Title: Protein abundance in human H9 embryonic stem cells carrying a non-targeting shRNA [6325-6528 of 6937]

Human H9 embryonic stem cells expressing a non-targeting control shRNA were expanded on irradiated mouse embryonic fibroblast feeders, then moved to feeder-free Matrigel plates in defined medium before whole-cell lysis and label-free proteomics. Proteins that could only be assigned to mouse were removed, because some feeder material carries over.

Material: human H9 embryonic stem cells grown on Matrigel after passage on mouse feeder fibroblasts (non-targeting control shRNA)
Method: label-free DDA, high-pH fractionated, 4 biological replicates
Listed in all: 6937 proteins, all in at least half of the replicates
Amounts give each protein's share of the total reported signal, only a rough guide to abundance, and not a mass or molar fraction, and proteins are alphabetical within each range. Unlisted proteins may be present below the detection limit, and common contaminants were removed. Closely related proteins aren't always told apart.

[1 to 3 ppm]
ABRAXAS1 BRCA1-A complex subunit Abraxas 1
ACTMAP Actin maturation protease
Adgrl1 Adhesion G protein-coupled receptor L1
ADGRL3 Adhesion G protein-coupled receptor L3
AKAP7 A-kinase anchor protein 7 isoform gamma
AMDHD2 N-acetylglucosamine-6-phosphate deacetylase
Ankh Mineralization regulator ANKH
ANKRD27 Ankyrin repeat domain-containing protein 27
AP4E1 AP-4 complex subunit epsilon-1
APBA3 Amyloid-beta A4 precursor protein-binding family A member 3
APPL2 DCC-interacting protein 13-beta
ARHGAP26 Rho GTPase-activating protein 26
ARHGAP45 Rho GTPase-activating protein 45
ATL1 Atlastin-1
BCAP29 B-cell receptor-associated protein 29
BCHE Cholinesterase
BICD1 Protein bicaudal D homolog 1
C15orf39 Uncharacterized protein C15orf39
CA8 Carbonic anhydrase-related protein
CACUL1 CDK2-associated and cullin domain-containing protein 1
CBFA2T2 Protein CBFA2T2
CCDC90B Coiled-coil domain-containing protein 90B, mitochondrial
CCPG1 Cell cycle progression protein 1
CDC26 Anaphase-promoting complex subunit CDC26
CELSR1 Cadherin EGF LAG seven-pass G-type receptor 1
CENPN Centromere protein N
CENPO Centromere protein O
CHDH Choline dehydrogenase, mitochondrial
CLGN Calmegin
CNOT6L CCR4-NOT transcription complex subunit 6-like
CNST Consortin
COQ7 NADPH-dependent 3-demethoxyubiquinone 3-hydroxylase, mitochondrial
CRELD1 Protein disulfide isomerase CRELD1
CRIP2 Cysteine-rich protein 2
CYTH2 Cytohesin-2
DCAF4 DDB1- and CUL4-associated factor 4
DEF8 Differentially expressed in FDCP 8 homolog
DENND1A DENN domain-containing protein 1A
DFFB DNA fragmentation factor subunit beta
DGLUCY D-glutamate cyclase, mitochondrial
DHRS3 Short-chain dehydrogenase/reductase 3
DHX32 Putative pre-mRNA-splicing factor ATP-dependent RNA helicase DHX32
DIP2C Disco-interacting protein 2 homolog C
DONSON Protein downstream neighbor of Son
DOP1B Protein DOP1B
DSEL Dermatan-sulfate epimerase-like protein
DYNC2LI1 Cytoplasmic dynein 2 light intermediate chain 1
EBAG9 Receptor-binding cancer antigen expressed on SiSo cells
EEIG2 EEIG family member 2
EIF3D Eukaryotic translation initiation factor 3 subunit D
EIF3I Eukaryotic translation initiation factor 3 subunit I
EPG5 Ectopic P granules protein 5 homolog
Epha4 Ephrin type-A receptor 4
EPHB3 Ephrin type-B receptor 3
EPM2AIP1 EPM2A-interacting protein 1
ETV4/ETV1/ETV5 ETS translocation variant 4
FAM76A Protein FAM76A
FAM83B Protein FAM83B
FANCA Fanconi anemia group A protein
FBN2 Fibrillin-2
FBXL6 F-box/LRR-repeat protein 6
FBXO5 F-box only protein 5
FERRY3 Ferry endosomal RAB5 effector complex subunit 3
FGF2 Fibroblast growth factor 2
FIZ1 Flt3-interacting zinc finger protein 1
Fyn Tyrosine-protein kinase Fyn
GALK2 N-acetylgalactosamine kinase
GALNT14 Polypeptide N-acetylgalactosaminyltransferase 14
GAS6 Growth arrest-specific protein 6
GEN1 Flap endonuclease GEN homolog 1
Gng5 Guanine nucleotide-binding protein G(I)/G(S)/G(O) subunit gamma-5
GPATCH2 G patch domain-containing protein 2
Gps2 G protein pathway suppressor 2
GRAMD2B GRAM domain-containing protein 2B
GREB1 Protein GREB1
HECTD4 Probable E3 ubiquitin-protein ligase HECTD4
HLCS Biotin--protein ligase
HSPB8 Heat shock protein beta-8
IFT122 Intraflagellar transport protein 122 homolog
IFT22 Intraflagellar transport protein 22 homolog
ING2 Inhibitor of growth protein 2
IQSEC1 IQ motif and SEC7 domain-containing protein 1
JUN Transcription factor Jun
KATNA1 Katanin p60 ATPase-containing subunit A1
KDM4C Lysine-specific demethylase 4C
KIAA1191 Putative monooxygenase p33MONOX
KIF18A Kinesin-like protein KIF18A
KLHL18 Kelch-like protein 18
KLHL4 Kelch-like protein 4
KNSTRN Small kinetochore-associated protein
KXD1 KxDL motif-containing protein 1
LOXL2 Lysyl oxidase homolog 2
LZTFL1 Leucine zipper transcription factor-like protein 1
MAN1A2 Mannosyl-oligosaccharide 1,2-alpha-mannosidase IB
MED28 Mediator of RNA polymerase II transcription subunit 28
MET Hepatocyte growth factor receptor
MEX3C RNA-binding E3 ubiquitin-protein ligase MEX3C
MIB1 E3 ubiquitin-protein ligase MIB1
MIDN Midnolin
MLX Max-like protein X
MME Neprilysin
MOB3B MOB kinase activator 3B
MSL3 MSL complex subunit 3
MTF2 Metal-response element-binding transcription factor 2
MYORG Myogenesis-regulating glycosidase
NECTIN3 Nectin-3
NEIL2 Endonuclease 8-like 2
NEK4 Serine/threonine-protein kinase Nek4
Net1 Neuroepithelial cell-transforming gene 1 protein
NHEJ1 Non-homologous end-joining factor 1
NIPSNAP2 Protein NipSnap homolog 2
NMT2 Glycylpeptide N-tetradecanoyltransferase 2
NUS1 Dehydrodolichyl diphosphate synthase complex subunit NUS1
OPTN Optineurin
Otx2 Homeobox protein OTX2
P4HTM Transmembrane prolyl 4-hydroxylase
PALB2 Partner and localizer of BRCA2
PARP16 Protein mono-ADP-ribosyltransferase PARP16
PARVB Beta-parvin
PDE3B cGMP-inhibited 3',5'-cyclic phosphodiesterase 3B
PDE4DIP Myomegalin
PEAK1 Inactive tyrosine-protein kinase PEAK1
PEX10 Peroxisome biogenesis factor 10
PLAAT3 Phospholipase A and acyltransferase 3
POLL DNA polymerase lambda
POLR3F DNA-directed RNA polymerase III subunit RPC6
Ppm1l Protein phosphatase 1L
PPP1R35 Protein phosphatase 1 regulatory subunit 35
PRDM10 PR domain zinc finger protein 10
PRDM15 PR domain zinc finger protein 15
PRDM2 PR domain zinc finger protein 2
Prkab2 5'-AMP-activated protein kinase subunit beta-2
PTPRU Receptor-type tyrosine-protein phosphatase U
PXYLP1 2-phosphoxylose phosphatase 1
PYGM Glycogen phosphorylase, muscle form
RAB1B Ras-related protein Rab-1B
Rab30 Ras-related protein Rab-30
RASSF7 Ras association domain-containing protein 7
RCOR3 REST corepressor 3
RGPD5 RANBP2-like and GRIP domain-containing protein 5/6
RIMKLB Beta-citrylglutamate synthase B
RING1 E3 ubiquitin-protein ligase RING1
RLIM E3 ubiquitin-protein ligase RLIM
RTTN Rotatin
SEPTIN11 Septin-11
SGMS1 Phosphatidylcholine:ceramide cholinephosphotransferase 1
SGTB Small glutamine-rich tetratricopeptide repeat-containing protein beta
SHFL Shiftless antiviral inhibitor of ribosomal frameshifting protein
SIX5 Homeobox protein SIX5
SLC1A1 Excitatory amino acid transporter 3
SLC38A4 Sodium-coupled neutral amino acid transporter 4
SLC41A3 Solute carrier family 41 member 3
SMAD1 Mothers against decapentaplegic homolog 1
SNRNP35 U11/U12 small nuclear ribonucleoprotein 35 kDa protein
SNRNP48 U11/U12 small nuclear ribonucleoprotein 48 kDa protein
SNX15 Sorting nexin-15
SORBS2 Sorbin and SH3 domain-containing protein 2
Spop Speckle-type POZ protein
SREK1IP1 Protein SREK1IP1
SRSF12 Serine/arginine-rich splicing factor 12
STEAP2 Metalloreductase STEAP2
STRADA STE20-related kinase adapter protein alpha
SUCO SUN domain-containing ossification factor
SYNJ2 Synaptojanin-2
SZRD1 SUZ RNA-binding domain-containing
TAP1 Antigen peptide transporter 1
TATDN2 3'-5' RNA nuclease TATDN2
TBC1D16 TBC1 domain family member 16
TBC1D31 TBC1 domain family member 31
TECPR2 Tectonin beta-propeller repeat-containing protein 2
THEMIS2 Protein THEMIS2
THTPA Thiamine-triphosphatase
TIGD1 Tigger transposable element-derived protein 1
TINF2 TERF1-interacting nuclear factor 2
TMEM132B Transmembrane protein 132B
TMEM242 Transmembrane protein 242
TMEM68 DGAT1/2-independent enzyme synthesizing storage lipids
Tnfaip8 Tumor necrosis factor alpha-induced protein 8
TNRC6A Trinucleotide repeat-containing gene 6A protein
TTC14 Tetratricopeptide repeat protein 14
TTC31 Tetratricopeptide repeat protein 31
TTPAL Alpha-tocopherol transfer protein-like
TULP3 Tubby-related protein 3
UBAP1 Ubiquitin-associated protein 1
UNK RING finger protein unkempt homolog
VASN Vasorin
VPS37B Vacuolar protein sorting-associated protein 37B
WDR25 WD repeat-containing protein 25
WDR47 WD repeat-containing protein 47
WWP1 NEDD4-like E3 ubiquitin-protein ligase WWP1
YJU2B Probable splicing factor YJU2B
ZBTB43 Zinc finger and BTB domain-containing protein 43
ZCCHC7 Zinc finger CCHC domain-containing protein 7
ZER1 Protein zer-1 homolog
ZFYVE9 Zinc finger FYVE domain-containing protein 9
ZNF148 Zinc finger protein 148
ZNF202 Zinc finger protein 202
ZNF205 Transcriptional repressor RHIT
ZNF518B Zinc finger protein 518B
ZNF579 Zinc finger protein 579
ZNF761 Zinc finger protein 761
ZNF865 Zinc finger protein 865
ZNF878 Zinc finger protein 878
ZNF91 Zinc finger protein 91